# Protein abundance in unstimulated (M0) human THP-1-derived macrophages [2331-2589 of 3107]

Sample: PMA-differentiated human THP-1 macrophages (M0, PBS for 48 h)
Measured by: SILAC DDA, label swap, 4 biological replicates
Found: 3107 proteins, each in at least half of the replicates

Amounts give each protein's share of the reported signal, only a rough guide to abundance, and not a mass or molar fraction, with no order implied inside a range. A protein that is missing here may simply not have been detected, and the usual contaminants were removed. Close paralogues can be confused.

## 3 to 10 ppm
L-aminoadipate-semialdehyde dehydrogenase-phosphopantetheinyl transferase (AASDHPPT) [Q9NRN7]
Acyl-coenzyme A thioesterase 13 (ACOT13) [Q9NPJ3]
Acyl-coenzyme A thioesterase 8 (ACOT8) [O14734]
Peroxisomal acyl-coenzyme A oxidase 3 (ACOX3) [O15254]
Medium-chain acyl-CoA ligase ACSF2, mitochondrial (ACSF2) [Q96CM8]
Acetyl-coenzyme A synthetase, cytoplasmic (ACSS2) [Q9NR19]
Methylmalonate-semialdehyde/malonate-semialdehyde dehydrogenase [acylating], mitochondrial (ALDH6A1) [Q02252]
Apoptotic protease-activating factor 1 (APAF1) [O14727]
Methylthioribulose-1-phosphate dehydratase (APIP) [Q96GX9]
Apolipoprotein L2 (APOL2) [Q9BQE5]
E3 ubiquitin-protein ligase ARIH1 (ARIH1) [Q9Y4X5]
ADP-ribosylation factor-like protein 3 (ARL3) [P36405]
Activating signal cointegrator 1 complex subunit 3 (ASCC3) [Q8N3C0]
Probable bifunctional dTTP/UTP pyrophosphatase/methyltransferase protein (ASMTL) [O95671]
Galactosylgalactosylxylosylprotein 3-beta-glucuronosyltransferase 3 (B3GAT3) [O94766]
BRISC and BRCA1-A complex member 2 (BABAM2) [Q9NXR7]
BAG family molecular chaperone regulator 2 (BAG2) [O95816]
2-oxoisovalerate dehydrogenase subunit beta, mitochondrial (BCKDHB) [P21953]
BCL2/adenovirus E1B 19 kDa protein-interacting protein 2 (BNIP2/ATCAY) [Q12982]
Protein BUD31 homolog (BUD31) [P41223]
Ester hydrolase C11orf54 (C11orf54) [Q9H0W9]
Complement C2 (C2) [P06681]
Caspase-4 (CASP4/CASP5/CASP12) [P49662]
Girdin (CCDC88A) [Q3V6T2]
CD109 antigen (CD109) [Q6YHK3]
ADP-ribosyl cyclase/cyclic ADP-ribose hydrolase 1 (CD38) [P28907]
SLAM family member 5 (CD84) [Q9UIB8]
Charged multivesicular body protein 2a (CHMP2A) [O43633]
Charged multivesicular body protein 4a (CHMP4A) [Q9BY43]
Charged multivesicular body protein 7 (CHMP7) [Q8WUX9]
Probable cytosolic iron-sulfur protein assembly protein CIAO1 (CIAO1) [O76071]
Mitochondrial disaggregase (CLPB) [Q9H078]
Putative lipid scramblase CLPTM1 (CLPTM1) [O96005]
Cap-specific mRNA (nucleoside-2'-O-)-methyltransferase 1 (CMTR1) [Q8N1G2]
Collagen alpha-1(VI) chain (COL6A1) [P12109]
COMM domain-containing protein 4 (COMMD4) [Q9H0A8]
COMM domain-containing protein 9 (COMMD9) [Q9P000]
Atypical kinase COQ8A, mitochondrial (COQ8A) [Q8NI60]
Carnitine O-acetyltransferase (CRAT) [P43155]
Adapter molecule crk (CRK) [P46108]
Lambda-crystallin homolog (CRYL1) [Q9Y2S2]
Quinone oxidoreductase (CRYZ) [Q08257]
Quinone oxidoreductase-like protein 1 (CRYZL1) [O95825]
Casein kinase I isoform alpha (CSNK1A1/CSNK1A1L) [P48729]
Spliceosome-associated protein CWC15 homolog (CWC15) [Q9P013]
DCN1-like protein 1 (DCUN1D1) [Q96GG9]
ATP-dependent RNA helicase DDX24 (DDX24) [Q9GZR7]
Probable ATP-dependent RNA helicase DDX52 (DDX52) [Q9Y2R4]
ATP-dependent RNA helicase DDX54 (DDX54) [Q8TDD1]
Probable ATP-dependent RNA helicase DDX60 (DDX60) [Q8IY21]
Differentially expressed in FDCP 6 homolog (DEF6) [Q9H4E7]
DNA fragmentation factor subunit alpha (DFFA) [O00273]
Dihydroorotate dehydrogenase (quinone), mitochondrial (DHODH) [Q02127]
Dehydrogenase/reductase SDR family member 4 (DHRS4/DHRS4L2/DHRS4L1) [Q9BTZ2]
ATP-dependent RNA helicase DHX30 (DHX30) [Q7L2E3]
Death-inducer obliterator 1 (DIDO1) [Q9BTC0]
DnaJ homolog subfamily C member 13 (DNAJC13) [O75165]
Protein Dr1 (DR1) [Q01658]
DNA damage-regulated autophagy modulator protein 2 (DRAM2) [Q6UX65]
Developmentally-regulated GTP-binding protein 2 (DRG2) [P55039]
Eukaryotic translation initiation factor 4 gamma 3 (EIF4G3) [O43432]
ER membrane protein complex subunit 3 (EMC3) [Q9P0I2]
Ribosomal RNA small subunit methyltransferase NEP1 (EMG1) [Q92979]
Exocyst complex component 1 (EXOC1) [Q9NV70]
Coagulation factor XIII A chain (F13A1) [P00488]
Oxaloacetate tautomerase FAHD1, mitochondrial (FAHD1) [Q6P587]
Oxaloacetate tautomerase FAHD2A, mitochondrial (FAHD2A/FAHD2B) [Q96GK7]
Protein FAM3C (FAM3C) [Q92520]
F-box only protein 6 (FBXO6) [Q9NRD1]
FYVE, RhoGEF and PH domain-containing protein 3 (FGD3) [Q5JSP0]
Formin-like protein 2 (FMNL2/FMNL3) [Q96PY5]
UDP-glucose 4-epimerase (GALE) [Q14376]
Glutamyl-tRNA(Gln) amidotransferase subunit B, mitochondrial (GATB) [O75879]
Guanylate-binding protein 2 (GBP2) [P32456]
Guanylate-binding protein 4 (GBP4/GBP6) [Q96PP9]
Geranylgeranyl pyrophosphate synthase (GGPS1) [O95749]
GTPase IMAP family member 1 (GIMAP1) [Q8WWP7]
Glomulin (GLMN) [Q92990]
GMP reductase 2 (GMPR2) [Q9P2T1]
GPN-loop GTPase 1 (GPN1) [Q9HCN4]
Gasdermin-E (GSDME) [O60443]
Glycogen synthase kinase-3 beta (GSK3B) [P49841]
Protein deacetylase HDAC6 (HDAC6) [Q9UBN7]
Histamine N-methyltransferase (HNMT) [P50135]
3-keto-steroid reductase/17-beta-hydroxysteroid dehydrogenase 7 (HSD17B7) [P56937]
Heat shock factor protein 1 (HSF1) [Q00613]
Heat shock 70 kDa protein 4L (HSPA4L) [O95757]
Iron-sulfur cluster assembly factor IBA57, mitochondrial (IBA57) [Q5T440]
Integrator complex subunit 9 (INTS9) [Q9NV88]
Immunity-related GTPase family Q protein (IRGQ) [Q8WZA9]
Inositol 1,4,5-trisphosphate-gated calcium channel ITPR3 (ITPR3) [Q14573]
E3 ubiquitin-protein ligase KCMF1 (KCMF1) [Q9P0J7]
Lysine-specific demethylase 3B (KDM3B) [Q7LBC6]
Purine nucleoside phosphorylase LACC1 (LACC1) [Q8IV20]
LanC-like protein 2 (LANCL2) [Q9NS86]
Lipase maturation factor 2 (LMF2) [Q9BU23]
Protein LSM12 (LSM12) [Q3MHD2]
Lanosterol synthase (LSS) [P48449]
Luc7-like protein 3 (LUC7L3) [O95232]
Microtubule-actin cross-linking factor 1, isoforms 1/2/3/4/5 (MACF1) [Q9UPN3]
Melanoma-associated antigen D2 (MAGED2) [Q9UNF1]
Endoplasmic reticulum mannosyl-oligosaccharide 1,2-alpha-mannosidase (MAN1B1) [Q9UKM7]
Dual specificity mitogen-activated protein kinase kinase 3 (MAP2K3) [P46734]
MAP7 domain-containing protein 1 (MAP7D1) [Q3KQU3]
MAP kinase-activated protein kinase 3 (MAPKAPK3) [Q16644]
Microtubule-associated protein RP/EB family member 2 (MAPRE2) [Q15555]
MARCKS-related protein (MARCKSL1) [P49006]
Mitofusin-2 (MFN2) [O95140]
MMS19 nucleotide excision repair protein homolog (MMS19) [Q96T76]
Mannose-P-dolichol utilization defect 1 protein (MPDU1) [O75352]
Large ribosomal subunit protein bL12m (MRPL12) [P52815]
Large ribosomal subunit protein bL20m (MRPL20) [Q9BYC9]
Large ribosomal subunit protein bL21m (MRPL21) [Q7Z2W9]
Large ribosomal subunit protein mL38 (MRPL38) [Q96DV4]
Large ribosomal subunit protein mL39 (MRPL39) [Q9NYK5]
Large ribosomal subunit protein mL48 (MRPL48) [Q96GC5]
Small ribosomal subunit protein uS2m (MRPS2) [Q9Y399]
Small ribosomal subunit protein mS22 (MRPS22) [P82650]
Small ribosomal subunit protein mS27 (MRPS27) [Q92552]
Small ribosomal subunit protein mS34 (MRPS34) [P82930]
Phosphatidylinositol-3,5-bisphosphate 3-phosphatase MTMR6 (MTMR6) [Q9Y217]
N-alpha-acetyltransferase 25, NatB auxiliary subunit (NAA25) [Q14CX7]
Baculoviral IAP repeat-containing protein 1 (NAIP) [Q13075]
Condensin complex subunit 1 (NCAPD2) [Q15021]
Protein NDRG2 (NDRG2) [Q9UN36]
NADH dehydrogenase [ubiquinone] 1 alpha subcomplex subunit 5 (NDUFA5) [Q16718]
NADH dehydrogenase [ubiquinone] 1 alpha subcomplex subunit 6 (NDUFA6) [P56556]
NADH dehydrogenase [ubiquinone] 1 alpha subcomplex subunit 9, mitochondrial (NDUFA9) [Q16795]
NADH dehydrogenase [ubiquinone] 1 beta subcomplex subunit 9 (NDUFB9) [Q9Y6M9]
MKI67 FHA domain-interacting nucleolar phosphoprotein (NIFK) [Q9BYG3]
60S ribosome subunit biogenesis protein NIP7 homolog (NIP7) [Q9Y221]
NLR family member X1 (NLRX1) [Q86UT6]
NmrA-like family domain-containing protein 1 (NMRAL1) [Q9HBL8]
Nucleolar complex protein 2 homolog (NOC2L) [Q9Y3T9]
Nucleolar complex protein 4 homolog (NOC4L) [Q9BVI4]
Nucleolar protein 10 (NOL10) [Q9BSC4]
Neuropilin-2 (NRP2) [O60462]
5'(3')-deoxyribonucleotidase, cytosolic type (NT5C) [Q8TCD5]
Cytosolic purine 5'-nucleotidase (NT5C2) [P49902]
N-terminal Xaa-Pro-Lys N-methyltransferase 1 (NTMT1) [Q9BV86]
Acyl-coenzyme A diphosphatase NUDT19 (NUDT19) [A8MXV4]
FMR1-interacting protein NUFIP2 (NUFIP2) [Q7Z417]
Nucleoporin NUP188 (NUP188) [Q5SRE5]
Nucleoporin Nup37 (NUP37) [Q8NFH4]
Nucleoporin Nup43 (NUP43) [Q8NFH3]
Nuclear pore complex protein Nup50 (NUP50) [Q9UKX7]
Nucleoporin p54 (NUP54) [Q7Z3B4]
2'-5'-oligoadenylate synthase 1 (OAS1) [P00973]
Optic atrophy 3 protein (OPA3) [Q9H6K4]
5-oxoprolinase (OPLAH) [O14841]
Oxysterol-binding protein-related protein 9 (OSBPL9) [Q96SU4]
Osteopetrosis-associated transmembrane protein 1 (OSTM1) [Q86WC4]
P2X purinoceptor 4 (P2RX4) [Q99571]
Pre-B-cell leukemia transcription factor-interacting protein 1 (PBXIP1) [Q96AQ6]
Propionyl-CoA carboxylase alpha chain, mitochondrial (PCCA) [P05165]
Ethanolamine-phosphate cytidylyltransferase (PCYT2) [Q99447]
PDZ and LIM domain protein 2 (PDLIM2) [Q96JY6]
Geranylgeranyl transferase type-1 subunit beta (PGGT1B) [P53609]
Phosphoglucomutase-1 (PGM1) [P36871]
Phosphatidylinositol 4,5-bisphosphate 3-kinase catalytic subunit delta isoform (PIK3CD) [O00329]
Phosphatidylinositol 5-phosphate 4-kinase type-2 alpha (PIP4K2A/PIP4K2B) [P48426]
Phosphatidylinositol 5-phosphate 4-kinase type-2 gamma (PIP4K2C) [Q8TBX8]
Phospholipase A-2-activating protein (PLAA) [Q9Y263]
Plasminogen receptor (KT) (PLGRKT) [Q9HBL7]
DNA polymerase delta catalytic subunit (POLD1) [P28340]
DNA-directed RNA polymerases I, II, and III subunit RPABC1 (POLR2E) [P19388]
DNA-directed RNA polymerases I, II, and III subunit RPABC3 (POLR2H) [P52434]
Ribonucleases P/MRP protein subunit POP1 (POP1) [Q99575]
Calcineurin subunit B type 1 (PPP3R1) [P63098]
5'-AMP-activated protein kinase subunit gamma-1 (PRKAG1) [P54619]
cAMP-dependent protein kinase type II-beta regulatory subunit (PRKAR2B) [P31323]
Pre-mRNA-splicing factor 38A (PRPF38A) [Q8NAV1]
Phosphatidylglycerophosphatase and protein-tyrosine phosphatase 1 (PTPMT1) [Q8WUK0]
PX domain-containing protein kinase-like protein (PXK) [Q7Z7A4]
Queuosine 5'-phosphate N-glycosylase/hydrolase (QNG1) [Q5T6V5]
Ras-related protein Rab-7L1 (RAB29) [O14966]
Ras-related protein Rab-35 (RAB35) [Q15286]
Ras-related protein Rab-4A (RAB4A) [P20338]
Ras-related protein Rab-4B (RAB4B) [P61018]
Rab GTPase-activating protein 1-like (RABGAP1L) [Q5R372]
Double-strand-break repair protein rad21 homolog (RAD21) [O60216]
Ras-related protein Rap-2c (RAP2C) [Q9Y3L5]
RNA-binding protein 12B (RBM12B) [Q8IXT5]
E3 ubiquitin-protein ligase RBX1 (RBX1) [P62877]
Transcription factor p65 (RELA) [Q04206]
RalBP1-associated Eps domain-containing protein 1 (REPS1) [Q96D71]
Reticulophagy regulator 3 (RETREG3) [Q86VR2]
Man(5)GlcNAc(2)-PP-dolichol translocation protein RFT1 (RFT1) [Q96AA3]
Raftlin (RFTN1) [Q14699]
Regulator of G-protein signaling 10 (RGS10) [O43665]
2-iminobutanoate/2-iminopropanoate deaminase (RIDA) [P52758]
Rho-associated protein kinase 1 (ROCK1) [Q13464]
Regulatory-associated protein of mTOR (RPTOR) [Q8N122]
S-adenosylmethionine-dependent nucleotide dehydratase RSAD2 (RSAD2) [Q8WXG1]
Protein S100-A6 (S100A6) [P06703]
Sterile alpha motif domain-containing protein 9 (SAMD9) [Q5K651]
Epimerase family protein SDR39U1 (SDR39U1) [Q9NRG7]
SEC23-interacting protein (SEC23IP) [Q9Y6Y8]
NAD-dependent protein deacetylase sirtuin-2 (SIRT2) [Q8IXJ6]
Superkiller complex protein 3 (SKIC3) [Q6PGP7]
Neutral amino acid transporter A (SLC1A4) [P43007]
Mitochondrial glutathione transporter SLC25A40 (SLC25A40) [Q8TBP6]
Zinc transporter ZIP11 (SLC39A11) [Q8N1S5]
Structural maintenance of chromosomes protein 1A (SMC1A) [Q14683]
Synaptosomal-associated protein 29 (SNAP29) [O95721]
U1 small nuclear ribonucleoprotein C (SNRPC) [P09234]
Protein SON (SON) [P18583]
Polyprenal reductase (SRD5A3) [Q9H8P0]
Signal recognition particle 19 kDa protein (SRP19) [P09132]
Protein phosphatase Slingshot homolog 3 (SSH3) [Q8TE77]
Serine/threonine-protein kinase 24 (STK24) [Q9Y6E0]
Striatin-3 (STRN3/STRN4) [Q13033]
Syntaxin-11 (STX11) [O75558]
Syntaxin-5 (STX5) [Q13190]
TGF-beta-activated kinase 1 and MAP3K7-binding protein 1 (TAB1) [Q15750]
Transport and Golgi organization protein 2 homolog (TANGO2) [Q6ICL3]
TBC1 domain family member 15 (TBC1D15) [Q8TC07]
Tubulin-specific chaperone D (TBCD) [Q9BTW9]
Treacle protein (TCOF1) [Q13428]
Dimethyladenosine transferase 2, mitochondrial (TFB2M) [Q9H5Q4]
Mitochondrial import inner membrane translocase subunit Tim23 (TIMM23/TIMM23B) [O14925]
Voltage-gated monoatomic cation channel TMEM109 (TMEM109) [Q9BVC6]
Transmembrane protein with metallophosphoesterase domain (TMPPE) [Q6ZT21]
Thioredoxin-related transmembrane protein 2 (TMX2) [Q9Y320]
Transportin-2 (TNPO2) [O14787]
Torsin-2A (TOR2A) [Q5JU69]
Two pore channel protein 1 (TPCN1) [Q9ULQ1]
Tumor protein D52 (TPD52) [P55327]
EKC/KEOPS complex subunit TPRKB (TPRKB) [Q9Y3C4]
Transformer-2 protein homolog alpha (TRA2A) [Q13595]
TNF receptor-associated factor 1 (TRAF1) [Q13077]
Trafficking protein particle complex subunit 6B (TRAPPC6B) [Q86SZ2]
Triggering receptor expressed on myeloid cells 2 (TREM2) [Q9NZC2]
Multifunctional methyltransferase subunit TRM112-like protein (TRMT112) [Q9UI30]
CCA tRNA nucleotidyltransferase 1, mitochondrial (TRNT1) [Q96Q11]
TELO2-interacting protein 1 homolog (TTI1) [O43156]
Gamma-tubulin complex component 2 (TUBGCP2) [Q9BSJ2]
Twinfilin-1 (TWF1) [Q12792]
Ubiquitin-conjugating enzyme E2 Z (UBE2Z) [Q9H832]
Ubiquitin domain-containing protein UBFD1 (UBFD1) [O14562]
Ubiquitin carboxyl-terminal hydrolase 4 (USP4) [Q13107]
Ubiquitin carboxyl-terminal hydrolase 8 (USP8) [P40818]
Utrophin (UTRN) [P46939]
Vesicle-associated membrane protein 3 (VAMP3/VAMP2) [Q15836]
Guanine nucleotide exchange factor VAV3 (VAV3) [Q9UKW4]
VPS35 endosomal protein-sorting factor-like (VPS35L) [Q7Z3J2]
Serine/threonine-protein kinase VRK1 (VRK1) [Q99986]
WW domain-binding protein 11 (WBP11) [Q9Y2W2]
WD repeat- and FYVE domain-containing protein 4 (WDFY4) [Q6ZS81]
WD repeat-containing protein 18 (WDR18) [Q9BV38]
WD repeat-containing protein 3 (WDR3) [Q9UNX4]
WD repeat-containing protein 36 (WDR36) [Q8NI36]
Serine/threonine-protein kinase WNK1 (WNK1) [Q9H4A3]
Pre-mRNA-splicing regulator WTAP (WTAP) [Q15007]
Exportin-5 (XPO5) [Q9HAV4]
Protein YIF1B (YIF1B) [Q5BJH7]
YLP motif-containing protein 1 (YLPM1) [P49750]
Zinc finger CCCH domain-containing protein 4 (ZC3H4) [Q9UPT8]
Zinc finger CCHC domain-containing protein 8 (ZCCHC8) [Q6NZY4]